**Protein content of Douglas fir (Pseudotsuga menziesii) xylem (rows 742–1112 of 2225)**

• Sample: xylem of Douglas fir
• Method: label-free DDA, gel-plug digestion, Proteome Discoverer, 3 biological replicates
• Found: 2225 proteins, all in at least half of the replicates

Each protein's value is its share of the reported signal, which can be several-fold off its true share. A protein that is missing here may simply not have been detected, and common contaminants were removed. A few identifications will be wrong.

glutathione S-transferase L3-like (PSME_00015940-RA): 97 ppm; thioredoxin H-type-like (PSME_00028000-RA): 96 ppm; photosystem II 10 kDa polypeptide, chloroplastic (PSME_00052718-RA): 96 ppm; calnexin homolog (PSME_00005939-RA): 96 ppm; caffeoylshikimate esterase (PSME_00045694-RA): 95 ppm; aldo-keto reductase, putative (PSME_00027910-RA): 95 ppm; glycine cleavage system H protein, mitochondrial-like (PSME_00034797-RA): 94 ppm; alpha carbonic anhydrase 7-like (PSME_00008265-RA): 94 ppm; DCD domain protein, putative isoform 2 (PSME_00043523-RA): 94 ppm; 10 kDa chaperonin-like (PSME_00026715-RA): 94 ppm; BAHD family acyltransferase, clade V (PSME_00037338-RA): 94 ppm; ruBisCO large subunit-binding protein subunit alpha (PSME_00016110-RA): 94 ppm; pyruvate kinase, cytosolic isozyme (PSME_00053452-RA): 94 ppm; probable beta-D-xylosidase 6 (PSME_00014058-RA): 94 ppm; aspartate-semialdehyde dehydrogenase (PSME_00021535-RA): 93 ppm; not_annotated (PSME_00031944-RA): 93 ppm; haloacid dehalogenase-like hydrolase domain-containing protein 3 (PSME_00039171-RA): 93 ppm; caffeoyl-CoA O-methyltransferase 1 (PSME_00006943-RA): 93 ppm; probable glutamate carboxypeptidase 2 (PSME_00024375-RA): 93 ppm; peroxidase 4-like (PSME_00034191-RA): 93 ppm; tubulin beta-1 chain isoform X2 (PSME_00027608-RA): 93 ppm; PSME_00039708-RA: 93 ppm; malonyl-CoA-acyl carrier protein transacylase, mitochondrial (PSME_00007787-RA): 92 ppm; probable inactive receptor kinase At2g26730 (PSME_00019295-RA): 92 ppm; vacuolar ATP synthase subunit C, putative (PSME_00004838-RA): 92 ppm; nascent polypeptide-associated complex subunit alpha-like protein 1 (PSME_00042146-RA): 92 ppm; aspartic proteinase nepenthesin-1-like (PSME_00005638-RA): 92 ppm; serine hydroxymethyltransferase 3, chloroplastic (PSME_00030925-RA): 92 ppm.
superoxide dismutase (PSME_00032181-RA): 91 ppm; lactoylglutathione lyase (PSME_00002360-RA): 91 ppm; prohibitin-1, mitochondrial (PSME_00028715-RA): 91 ppm; pectinesterase 31 (PSME_00029989-RA): 91 ppm; probable inactive receptor kinase At1g48480 (PSME_00054694-RA): 91 ppm; neutral ceramidase-like isoform X3 (PSME_00022836-RA): 90 ppm; peroxisomal fatty acid beta-oxidation multifunctional protein MFP2 (PSME_00011156-RA): 90 ppm; COP9 signalosome complex subunit 5b-like (PSME_00010347-RA): 90 ppm; oxidoreductase (PSME_00053779-RA): 90 ppm; thioredoxin-like protein AAED1, chloroplastic isoform X1 (PSME_00001370-RA): 90 ppm; ubiquitin fusion degradation protein 1 homolog (PSME_00021791-RA): 89 ppm; dihydrolipoyllysine-residue acetyltransferase component 4 of pyruvate dehydrogenase complex, chloroplastic (PSME_00002566-RA): 89 ppm; Tubulin beta-1 chain (PSME_00043791-RA): 89 ppm; golgin subfamily A member 4 isoform X3 (PSME_00026180-RA): 88 ppm; NADH--cytochrome b5 reductase 1-like (PSME_00035333-RA): 88 ppm; Coatomer subunit delta (PSME_00013626-RA): 88 ppm; FRIGIDA-like protein 3 (PSME_00024969-RA): 88 ppm; acetylornithine deacetylase-like (PSME_00002465-RA): 88 ppm; glutelin type-A 1-like (PSME_00044624-RA): 88 ppm; lysM domain-containing GPI-anchored protein 1 isoform X1 (PSME_00017907-RA): 87 ppm; E3 ubiquitin-protein ligase RING1-like (PSME_00026521-RA): 87 ppm; CLP protease proteolytic subunit 2 (PSME_00027953-RA): 87 ppm; outer envelope pore protein 16-2, chloroplastic-like isoform X2 (PSME_00028051-RA): 87 ppm; peroxidase 16-like (PSME_00007699-RA): 86 ppm; ornithine carbamoyltransferase, chloroplastic (PSME_00045857-RA): 86 ppm; 17.1 kDa class II heat shock protein (PSME_00021602-RA): 86 ppm; caffeic acid 3-O-methyltransferase (PSME_00032996-RA): 86 ppm, seen in 2 of 3; leucoanthocyanidin dioxygenase (PSME_00037003-RA): 86 ppm.
PSME_00013004-RA: 86 ppm; beta-glucosidase 44-like (PSME_00005178-RA): 86 ppm; probable beta-D-xylosidase 7 (PSME_00024754-RA): 85 ppm; 2-methylene-furan-3-one reductase-like (PSME_00047503-RA): 85 ppm; 26S protease regulatory subunit 7 (PSME_00011553-RA): 85 ppm; MICOS complex subunit Mic10 (PSME_00006540-RA): 85 ppm; mitochondrial aldehyde dehydrogenase family protein (PSME_00031225-RA): 85 ppm; aldose 1-epimerase-like (PSME_00032897-RA): 85 ppm; RNA-binding protein Nova-1 isoform X2 (PSME_00002235-RA): 85 ppm; Peroxidase 5 (PSME_00005113-RA): 85 ppm; ureidoglycolate hydrolase (PSME_00036653-RA): 85 ppm; bifunctional monothiol glutaredoxin-S16, chloroplastic (PSME_00026888-RA): 85 ppm; GDP-mannose-3',5'-epimerase (PSME_00028587-RA): 85 ppm; proteasome subunit beta type-3 (PSME_00039822-RA): 85 ppm; scopoletin glucosyltransferase-like (PSME_00056724-RA): 84 ppm; oxidoreductase family protein (PSME_00051718-RA): 84 ppm; ATP-dependent RNA helicase DBP2-like (PSME_00010735-RA): 84 ppm; PSME_00044646-RA: 84 ppm; phenazine biosynthesis-like domain-containing protein 2 (PSME_00050816-RA): 84 ppm; polyadenylation and cleavage factor homolog 4 (PSME_00017126-RA): 84 ppm; not_annotated (PSME_00036991-RA): 84 ppm; ubiquitin-conjugating enzyme E2 variant 1D (PSME_00014795-RA): 84 ppm; peroxidase 55-like (PSME_00038357-RA): 83 ppm; bifunctional aspartokinase/homoserine dehydrogenase 1, chloroplastic-like (PSME_00041121-RA): 83 ppm; guanosine nucleotide diphosphate dissociation inhibitor 2 (PSME_00015963-RA): 83 ppm; granule-bound starch synthase 2, chloroplastic/amyloplastic (PSME_00038848-RA): 82 ppm; protein HOTHEAD-like (PSME_00029109-RA): 82 ppm; PSME_00041395-RA: 82 ppm.
peptide methionine sulfoxide reductase B5-like isoform X1 (PSME_00025997-RA): 82 ppm; alpha-galactosidase (PSME_00018336-RA): 82 ppm; NADH dehydrogenase (PSME_00028046-RA): 81 ppm; UDP-N-acetylglucosamine diphosphorylase 1 (PSME_00004443-RA): 81 ppm; hydroxyacyl-ACP Dehydrase (PSME_00035043-RA): 81 ppm; probable N-acetyl-gamma-glutamyl-phosphate reductase, chloroplastic (PSME_00015538-RA): 81 ppm; U1 small nuclear ribonucleoprotein A-like isoform X1 (PSME_00021596-RA): 81 ppm; mitogen-activated protein kinase kinase 6 (PSME_00024376-RA): 80 ppm; not_annotated (PSME_00026591-RA): 80 ppm; stress responsive A/B barrel domain protein (PSME_00014875-RA): 80 ppm; NADH-cytochrome b5 reductase-like protein (PSME_00028317-RA): 79 ppm; serine--glyoxylate aminotransferase (PSME_00017665-RA): 79 ppm; hexokinase-1-like isoform X2 (PSME_00002272-RA): 79 ppm; adenylate kinase 4 (PSME_00006291-RA): 79 ppm; isocitrate dehydrogenase (PSME_00014829-RA): 79 ppm; alpha-L-fucosidase 2 (PSME_00011146-RA): 79 ppm; lysosomal alpha-mannosidase-like isoform 1 (PSME_00000627-RA): 79 ppm; strictosidine synthase 1-like (PSME_00029325-RA): 78 ppm; Mitochondrial glycoprotein family protein, putative isoform 1 (PSME_00000622-RA): 78 ppm; heterogeneous nuclear ribonucleoprotein 1 (PSME_00044178-RA): 78 ppm; 4-diphosphocytidyl-2-C-methyl-D-erythritol kinase, chloroplastic/chromoplastic-like (PSME_00015789-RA): 78 ppm; cinnamoyl-CoA reductase 1-like (PSME_00053986-RA): 78 ppm; enolase 1, chloroplastic (PSME_00015805-RA): 78 ppm; auxin-repressed 12.5 kDa protein isoform X1 (PSME_00014574-RA): 78 ppm; phosphoribosylformylglycinamidine cyclo-ligase, chloroplastic/mitochondrial (PSME_00021145-RA): 77 ppm; serine/threonine-protein phosphatase 6 regulatory subunit 3 isoform X3 (PSME_00001524-RA): 77 ppm; clathrin heavy chain 1-like (PSME_00001090-RA): 77 ppm; UPF0678 fatty acid-binding protein-like protein At1g79260 (PSME_00042722-RA): 76 ppm.
proteasome subunit beta type-2-B (PSME_00001438-RA): 76 ppm; mannan endo-1,4-beta-mannosidase 7 (PSME_00039725-RA): 76 ppm; glutathione S-transferase F10-like (PSME_00039272-RA): 76 ppm; isocitrate dehydrogenase (PSME_00014828-RA): 76 ppm; tryptophan synthase beta chain 1 (PSME_00046146-RA): 75 ppm; proteasome subunit alpha (PSME_00015352-RA): 75 ppm; probable serine/threonine-protein kinase At4g35230 (PSME_00028690-RA): 75 ppm; non-specific phospholipase C4 isoform X2 (PSME_00044127-RA): 74 ppm; probable transaldolase (PSME_00001820-RA): 74 ppm; Ras-related protein RABE1c (PSME_00023993-RA): 74 ppm; methylthioribose kinase (PSME_00006299-RA): 74 ppm; citrate synthase, glyoxysomal (PSME_00005866-RA): 74 ppm; probable protein phosphatase 2C 59 (PSME_00017606-RA): 74 ppm; phosphoglycerate kinase (PSME_00020464-RA): 74 ppm; nucleoside diphosphate kinase 2, chloroplastic (PSME_00036809-RA): 74 ppm; probable bifunctional methylthioribulose-1-phosphate dehydratase/enolase-phosphatase E1 1 (PSME_00004503-RA): 73 ppm; chlorophyll a-b binding protein CP26, chloroplastic (PSME_00014591-RA): 73 ppm; SKP1-like protein 1A (PSME_00014843-RA): 73 ppm; PSME_00001579-RA: 73 ppm; mitochondrial import receptor subunit TOM9-2-like (PSME_00033691-RA): 73 ppm; PSME_00051096-RA: 72 ppm; ribulose bisphosphate carboxylase small chain, chloroplastic-like (PSME_00050407-RA): 72 ppm; protein BONZAI 1-like (PSME_00007206-RA): 72 ppm; 26S proteasome non-ATPase regulatory subunit 12 homolog A isoform X1 (PSME_00006195-RA): 72 ppm; Sar1-family small GTPase (PSME_00050248-RA): 72 ppm; hydroxymethylglutaryl-CoA synthase-like isoform X2 (PSME_00027175-RA): 72 ppm; actin-101-like isoform X1 (PSME_00038097-RA): 72 ppm; lipoamide acyltransferase component of branched-chain alpha-keto acid dehydrogenase complex, mitochondrial (PSME_00037609-RA): 71 ppm.
diaminopimelate decarboxylase 2, chloroplastic-like (PSME_00036457-RA): 71 ppm; phosphoenolpyruvate carboxylase 4 (PSME_00021289-RA): 71 ppm; UDP-glycosyltransferase 74E1 (PSME_00054944-RA): 71 ppm; ultraviolet-B receptor UVR8 (PSME_00005145-RA): 71 ppm; UDP-glycosyltransferase 73D1-like (PSME_00056562-RA): 71 ppm; ripening regulated protein DDTFR8 (PSME_00018062-RA): 71 ppm; scopoletin glucosyltransferase (PSME_00052472-RA): 70 ppm; protein couch potato-like (PSME_00038014-RA): 70 ppm; serine carboxypeptidase 1 (PSME_00021543-RA): 70 ppm; elongation factor TuB, chloroplastic (PSME_00008602-RA): 70 ppm; rab family GTPase (PSME_00009105-RA): 70 ppm; pectinesterase-like (PSME_00043969-RA): 69 ppm; single-stranded DNA-binding protein, mitochondrial (PSME_00050456-RA): 69 ppm; ubiquitin-conjugating enzyme E2 27 isoform X1 (PSME_00047697-RA): 69 ppm; aspartic proteinase-like protein 2 isoform X1 (PSME_00013967-RA): 69 ppm; 18.1 kDa class I heat shock protein-like (PSME_00006331-RA): 69 ppm; PSME_00042165-RA: 69 ppm; low-temperature-induced cysteine proteinase (PSME_00028941-RA): 69 ppm; LOW QUALITY PROTEIN: serine/threonine-protein kinase ATR-like (PSME_00038713-RA): 69 ppm; alpha-galactosidase/alpha-n-acetylgalactosaminidase, putative (PSME_00017189-RA): 69 ppm; germin-like protein subfamily 2 member 1 (PSME_00017404-RA): 69 ppm; ornithine aminotransferase, mitochondrial-like (PSME_00037307-RA): 69 ppm; uncharacterized GPI-anchored protein At1g61900-like (PSME_00017219-RA): 69 ppm; PSME_00021393-RA: 68 ppm; heme-binding-like protein At3g10130, chloroplastic (PSME_00036010-RA): 68 ppm; xylose isomerase (PSME_00000265-RA): 68 ppm; glycerophosphodiester phosphodiesterase GDPD6-like (PSME_00022438-RA): 68 ppm; scopoletin glucosyltransferase (PSME_00052481-RA): 68 ppm.
hemiasterlin resistant protein 1 (PSME_00011968-RA): 68 ppm; ureidoglycolate hydrolase, putative (PSME_00017396-RA): 68 ppm; senescence/dehydration-associated protein (PSME_00003381-RA): 68 ppm; NADP-dependent isocitrate dehydrogenase (PSME_00016911-RA): 67 ppm; LOW QUALITY PROTEIN: triacylglycerol lipase 2-like (PSME_00011841-RA): 67 ppm; aspartic proteinase nepenthesin-2 (PSME_00031268-RA): 67 ppm; UPF0160 protein C694.04c (PSME_00028543-RA): 67 ppm; NADH dehydrogenase (PSME_00026116-RA): 67 ppm; putative glucose-6-phosphate 1-epimerase (PSME_00020211-RA): 67 ppm; ubiquitin carboxyl-terminal hydrolase 6 (PSME_00005490-RA): 66 ppm; UBP1-associated protein 2A-like (PSME_00040305-RA): 66 ppm; heme-binding protein 2 (PSME_00043776-RA): 66 ppm; Fatty acid hydroxylase superfamily isoform 2 (PSME_00000628-RA): 66 ppm; alanine aminotransferase 2, mitochondrial-like (PSME_00001932-RA): 66 ppm; putative 3,4-dihydroxy-2-butanone kinase (PSME_00042848-RA): 66 ppm; probable carboxylesterase 8-like (PSME_00030838-RA): 66 ppm; vesicle-associated protein 1-2 (PSME_00025221-RA): 66 ppm; PSME_00003830-RA: 66 ppm; bifunctional 3-dehydroquinate dehydratase/shikimate dehydrogenase, chloroplastic isoform X1 (PSME_00031787-RA): 65 ppm; hexokinase (PSME_00027039-RA): 65 ppm; tropinone reductase homolog At1g07440-like isoform X2 (PSME_00010082-RA): 65 ppm; NADPH--cytochrome P450 reductase-like (PSME_00012237-RA): 65 ppm; xylulose kinase-like isoform X3 (PSME_00039505-RA): 65 ppm; polyadenylate-binding protein RBP47B' isoform X2 (PSME_00014444-RA): 65 ppm; protein FAM188A (PSME_00041582-RA): 64 ppm; glutamine synthetase cytosolic isozyme (PSME_00014614-RA): 64 ppm; serine-threonine kinase receptor-associated protein-like (PSME_00044122-RA): 64 ppm; plastidic glucose transporter 4-like (PSME_00011312-RA): 64 ppm.
probable carboxylesterase 15 (PSME_00038090-RA): 63 ppm; 22.0 kDa class IV heat shock protein-like (PSME_00034048-RA): 63 ppm; probable trans-2-enoyl-CoA reductase, mitochondrial (PSME_00009680-RA): 63 ppm; protochlorophyllide reductase (PSME_00018788-RA): 63 ppm; small ubiquitin-related modifier 1 (PSME_00050444-RA): 63 ppm; chlorophyll a-b binding protein 6, chloroplastic-like (PSME_00045363-RA): 63 ppm; hypersensitive-induced response protein 1 (PSME_00031252-RA): 63 ppm; photosystem I P700 apoprotein A1 (chloroplast) (PSME_00021857-RA): 63 ppm; target of Myb protein 1 (PSME_00005067-RA): 63 ppm; Aminopeptidase N (PSME_00013059-RA): 63 ppm; ubiquitin-conjugating enzyme E2 variant 1D-like (PSME_00008449-RA): 63 ppm; protein mago nashi homolog (PSME_00052104-RA): 62 ppm; T-complex protein 1 subunit delta-like (PSME_00023734-RA): 62 ppm; single-stranded DNA-binding protein, mitochondrial-like isoform X1 (PSME_00028205-RA): 62 ppm; phenylalanine ammonia-lyase (PSME_00011716-RA): 62 ppm; ras-related protein Rab7-like (PSME_00002763-RA): 62 ppm; putative formamidase C869.04 isoform X3 (PSME_00028556-RA): 62 ppm; extensin-2 isoform X1 (PSME_00027010-RA): 62 ppm; dirigent protein 11-like (PSME_00039051-RA): 61 ppm; eukaryotic translation initiation factor 3 subunit H (PSME_00027717-RA): 61 ppm; Uncharacterized protein TCM_006340 (PSME_00026338-RA): 61 ppm; actin-7-like (PSME_00020958-RA): 61 ppm; fumarate hydratase 1, mitochondrial (PSME_00020981-RA): 61 ppm; arginine--tRNA ligase, cytoplasmic (PSME_00004141-RA): 61 ppm; mitochondrial Rho GTPase 1-like isoform X1 (PSME_00018930-RA): 61 ppm; serine carboxypeptidase 1 (PSME_00021312-RA): 60 ppm; peptidyl-prolyl cis-trans isomerase CYP22 (PSME_00015876-RA): 60 ppm; UDP-glycosyltransferase 73C3 (PSME_00056311-RA): 60 ppm.
ATP-dependent 6-phosphofructokinase 3-like (PSME_00026005-RA): 60 ppm; DEAD-box ATP-dependent RNA helicase 56 (PSME_00013579-RA): 60 ppm; Uncharacterized protein L484_022390 (PSME_00002982-RA): 60 ppm; Senescence/dehydration-associated protein-related isoform 3 (PSME_00011666-RA): 60 ppm; copper transport protein ATX1-like (PSME_00000392-RA): 60 ppm; glycerophosphodiester phosphodiesterase GDPDL6 (PSME_00005428-RA): 60 ppm; delta-aminolevulinic acid dehydratase, chloroplastic isoform X1 (PSME_00031680-RA): 59 ppm; polyadenylate-binding protein RBP47B' isoform X1 (PSME_00014443-RA): 59 ppm; proline-rich receptor-like protein kinase PERK15 (PSME_00024393-RA): 59 ppm; ADP-ribosylation factor-like protein 8B (PSME_00043770-RA): 59 ppm; not_annotated (PSME_00026049-RA): 59 ppm; TOM1-like protein 2 (PSME_00052581-RA): 59 ppm; villin-3 (PSME_00015001-RA): 59 ppm; exocyst complex component SEC10 (PSME_00032391-RA): 58 ppm; heat shock 22K family protein (PSME_00015518-RA): 58 ppm; L-ascorbate oxidase homolog (PSME_00018830-RA): 58 ppm; arginine biosynthesis bifunctional protein ArgJ, chloroplastic (PSME_00035705-RA): 58 ppm; proteasome subunit beta type-4-like (PSME_00042136-RA): 58 ppm; dynamin-related protein 3A (PSME_00017177-RA): 58 ppm; 6-phosphogluconate dehydrogenase, decarboxylating 1, chloroplastic-like isoform X3 (PSME_00020215-RA): 58 ppm; aminoacyl tRNA synthase complex-interacting multifunctional protein 1 (PSME_00047444-RA): 58 ppm; methylcrotonoyl-CoA carboxylase beta chain, mitochondrial (PSME_00047486-RA): 58 ppm; Flavonoid 3'-hydroxylase isoform 2 (PSME_00055516-RA): 57 ppm; 18.1 kDa class I heat shock protein-like (PSME_00016602-RA): 57 ppm; serine/threonine-protein phosphatase 5 (PSME_00014571-RA): 57 ppm; tryptophan synthase beta chain 1-like (PSME_00036777-RA): 57 ppm; gamma carbonic anhydrase 1, mitochondrial-like (PSME_00005367-RA): 57 ppm; translation machinery-associated protein 22 (PSME_00017977-RA): 57 ppm.
PSME_00023768-RA: 57 ppm; gamma carbonic anhydrase-like 1, mitochondrial (PSME_00007391-RA): 57 ppm; laccase-12-like (PSME_00013636-RA): 57 ppm; BSD domain-containing protein, putative isoform 1 (PSME_00019645-RA): 57 ppm; (R,S)-reticuline 7-O-methyltransferase (PSME_00008876-RA): 57 ppm; FRIGIDA-like protein 4a (PSME_00014905-RA): 57 ppm; acetolactate synthase small subunit 1, chloroplastic-like (PSME_00010906-RA): 57 ppm; chaperone protein ClpB3, chloroplastic isoform X2 (PSME_00014106-RA): 56 ppm; serine hydroxymethyltransferase 4 (PSME_00019307-RA): 56 ppm; dynamin-2A-like (PSME_00055308-RA): 56 ppm; alpha-glucan phosphorylase, H isozyme-like (PSME_00012516-RA): 56 ppm; monodehydroascorbate reductase, chloroplastic isoform X1 (PSME_00019246-RA): 56 ppm; 2-isopropylmalate synthase 2, chloroplastic-like (PSME_00018543-RA): 56 ppm; Nucleic acid-binding, OB-fold-like protein (PSME_00043956-RA): 56 ppm; Glutathione synthetase 2 isoform 1 (PSME_00013276-RA): 55 ppm; glucose-1-phosphate adenylyltransferase large subunit 1 (PSME_00006238-RA): 55 ppm; cysteine-rich repeat secretory protein 15-like isoform X2 (PSME_00022410-RA): 55 ppm, seen in 2 of 3; sister chromatid cohesion 1 protein 4 (PSME_00002673-RA): 55 ppm; probable Xaa-Pro aminopeptidase P isoform X2 (PSME_00006154-RA): 55 ppm; vacuolar protein sorting-associated protein 32 homolog 2-like (PSME_00025641-RA): 55 ppm; callose synthase 3 (PSME_00025480-RA): 55 ppm; transmembrane emp24 domain-containing protein p24delta3 (PSME_00027005-RA): 55 ppm; 3-dehydroquinate synthase, chloroplastic (PSME_00027809-RA): 54 ppm; long chain acyl-CoA synthetase 4 (PSME_00005472-RA): 54 ppm; dynamin-related protein 1E (PSME_00023289-RA): 54 ppm; ribonucleoprotein, chloroplast, putative (PSME_00001855-RA): 54 ppm; NAD-dependent malic enzyme 59 kDa isoform, mitochondrial (PSME_00011995-RA): 54 ppm; plant UBX domain-containing protein 8-like (PSME_00027238-RA): 54 ppm.
defensin Ec-AMP-D2-like (PSME_00030818-RA): 54 ppm; heat shock protein 83 (PSME_00002559-RA): 54 ppm; citrate synthase, mitochondrial (PSME_00006186-RA): 54 ppm; PSME_00017103-RA: 54 ppm; transcription factor Pur-alpha 1-like isoform X1 (PSME_00047111-RA): 54 ppm; GEM-like protein 5 (PSME_00024380-RA): 53 ppm; eukaryotic translation initiation factor 3 subunit F (PSME_00030912-RA): 53 ppm; GRF1-interacting factor 1-like isoform X1 (PSME_00005904-RA): 53 ppm; probable inactive receptor kinase At5g10020 (PSME_00007744-RA): 53 ppm; acyl-CoA-binding domain-containing protein 1-like (PSME_00002625-RA): 53 ppm; cysteine desulfurase 2, chloroplastic (PSME_00022398-RA): 53 ppm; 12-oxophytodienoate reductase 2-like isoform X2 (PSME_00032225-RA): 53 ppm; ATP synthase CF1 alpha subunit (chloroplast) (chloroplast) (PSME_00014088-RA): 53 ppm; reticulon-like protein B2 (PSME_00026541-RA): 53 ppm; small nuclear ribonucleoprotein Sm D3-like (PSME_00032798-RA): 53 ppm; flavoprotein (PSME_00024107-RA): 53 ppm; caffeoyl-CoA O-methyltransferase (PSME_00006946-RA): 53 ppm; thiol protease aleurain-like (PSME_00001914-RA): 52 ppm; oxysterol-binding protein-related protein 3A (PSME_00013697-RA): 52 ppm; SAM50-like protein SPAC17C9.06 (PSME_00038259-RA): 52 ppm; pyruvate kinase, cytosolic isozyme-like (PSME_00019437-RA): 52 ppm; 26S proteasome non-ATPase regulatory subunit 2 homolog A (PSME_00011002-RA): 52 ppm; serine hydroxymethyltransferase, mitochondrial (PSME_00005953-RA): 52 ppm; arogenate dehydratase/prephenate dehydratase 1, chloroplastic-like isoform X5 (PSME_00027914-RA): 52 ppm; pto-interacting protein 1 (PSME_00013780-RA): 52 ppm; serine/threonine-protein kinase SRK2E isoform X2 (PSME_00037989-RA): 51 ppm; ubiquitin carboxyl-terminal hydrolase 14 isoform X2 (PSME_00022434-RA): 51 ppm; outer envelope pore protein 37, chloroplastic (PSME_00031061-RA): 51 ppm.
CO(2)-response secreted protease (PSME_00005056-RA): 51 ppm; E3 ubiquitin-protein ligase RGLG2 (PSME_00008345-RA): 51 ppm; alpha-1,4 glucan phosphorylase L isozyme, chloroplastic/amyloplastic (PSME_00016742-RA): 51 ppm; signal recognition particle receptor subunit beta-like (PSME_00000974-RA): 51 ppm; peptidyl-prolyl cis-trans isomerase FKBP15-1-like (PSME_00033495-RA): 51 ppm; putative phosphatidylglycerol/phosphatidylinositol transfer protein DDB_G0282179 (PSME_00047875-RA): 50 ppm; ATP-dependent Clp protease proteolytic subunit 3, chloroplastic (PSME_00001460-RA): 50 ppm; GDSL esterase/lipase At2g04570-like (PSME_00011577-RA): 50 ppm; allene oxide synthase, chloroplastic-like (PSME_00049267-RA): 50 ppm; elongation factor Tu, mitochondrial-like isoform X1 (PSME_00008135-RA): 50 ppm; long chain acyl-CoA synthetase 9, chloroplastic-like (PSME_00036403-RA): 50 ppm; ATP-dependent Clp protease proteolytic subunit 2, mitochondrial-like (PSME_00018691-RA): 50 ppm; beta-galactosidase 9 (PSME_00010900-RA): 50 ppm; thioredoxin domain-containing protein 9 homolog (PSME_00040504-RA): 50 ppm; stress-related protein-like (PSME_00039672-RA): 50 ppm; calreticulin-like (PSME_00005683-RA): 50 ppm; syntaxin-22 (PSME_00020335-RA): 49 ppm; protein COBRA-like isoform X1 (PSME_00044523-RA): 49 ppm; elongation factor Tu, chloroplastic-like (PSME_00052854-RA): 49 ppm; Glucose-6-phosphate isomerase isoform 1 (PSME_00001455-RA): 49 ppm; NEDD8-activating enzyme E1 catalytic subunit (PSME_00011062-RA): 49 ppm; Cyanate hydratase, putative (PSME_00009974-RA): 49 ppm; putative oxidoreductase C1F5.03c (PSME_00000791-RA): 49 ppm; chaperone protein ClpB3, chloroplastic (PSME_00014107-RA): 49 ppm; probable aquaporin PIP2-8 (PSME_00030232-RA): 49 ppm; serine/threonine protein phosphatase 2A 59 kDa regulatory subunit B' gamma isoform-like (PSME_00000510-RA): 49 ppm; DNA damage-inducible protein 1 isoform X2 (PSME_00013310-RA): 49 ppm; GDSL esterase/lipase At5g62930 isoform X2 (PSME_00044522-RA): 49 ppm.
glutathione synthetase, chloroplastic (PSME_00013274-RA): 49 ppm; Actin 7 isoform 1 (PSME_00029621-RA): 49 ppm; embryonic protein DC-8 isoform X1 (PSME_00009118-RA): 49 ppm; RAN GTPase-activating protein 2 (PSME_00040999-RA): 49 ppm, seen in 2 of 3; lysosomal Pro-X carboxypeptidase-like (PSME_00022708-RA): 48 ppm; 21 kDa protein (PSME_00048930-RA): 48 ppm; Alpha-crystallin domain 32.1, putative isoform 1 (PSME_00000005-RA): 48 ppm; 3-oxo-Delta(4,5)-steroid 5-beta-reductase (PSME_00045496-RA): 48 ppm; probable mannitol dehydrogenase (PSME_00032248-RA): 48 ppm; phytochrome A-associated F-box protein (PSME_00039522-RA): 48 ppm; peptidyl-prolyl cis-trans isomerase CYP28, chloroplastic isoform X1 (PSME_00048425-RA): 48 ppm; AAA-type ATPase family protein (PSME_00006163-RA): 47 ppm; Fatty acid biosynthesis 1 isoform 1 (PSME_00011872-RA): 47 ppm; IST1-like protein (PSME_00018706-RA): 47 ppm; cationic peroxidase 1-like (PSME_00047559-RA): 47 ppm; multiple organellar RNA editing factor 2, chloroplastic-like (PSME_00026778-RA): 47 ppm; UDP-sugar pyrophosphorylase (PSME_00015034-RA): 47 ppm; UDP-glucuronic acid decarboxylase 5 (PSME_00015026-RA): 47 ppm; D-amino-acid transaminase, chloroplastic (PSME_00037078-RA): 47 ppm; 26S protease regulatory subunit 7 (PSME_00001948-RA): 47 ppm; stromal 70 kDa heat shock-related protein, chloroplastic-like (PSME_00003459-RA): 47 ppm; grpE protein homolog, mitochondrial-like isoform X2 (PSME_00044581-RA): 46 ppm; pyruvate dehydrogenase, putative (PSME_00010312-RA): 46 ppm; probable glucan 1,3-beta-glucosidase A-like (PSME_00007084-RA): 46 ppm; 5-oxoprolinase (PSME_00040980-RA): 46 ppm; eukaryotic translation initiation factor 3 subunit K (PSME_00033311-RA): 46 ppm; eukaryotic peptide chain release factor subunit 1-3 (PSME_00051846-RA): 46 ppm; LOW QUALITY PROTEIN: serine carboxypeptidase 2-like (PSME_00024729-RA): 46 ppm.
photosystem II protein D2 (chloroplast) (PSME_00012989-RA): 46 ppm; peroxisomal (S)-2-hydroxy-acid oxidase GLO1-like (PSME_00030831-RA): 46 ppm; cinnamoyl-CoA reductase 1 (PSME_00046428-RA): 46 ppm; serine hydroxymethyltransferase 4 (PSME_00047747-RA): 46 ppm; molybdopterin biosynthesis protein CNX1 (PSME_00000597-RA): 46 ppm; protein STRICTOSIDINE SYNTHASE-LIKE 6 (PSME_00023405-RA): 46 ppm; ubiquitin thioesterase otubain-like (PSME_00011569-RA): 46 ppm.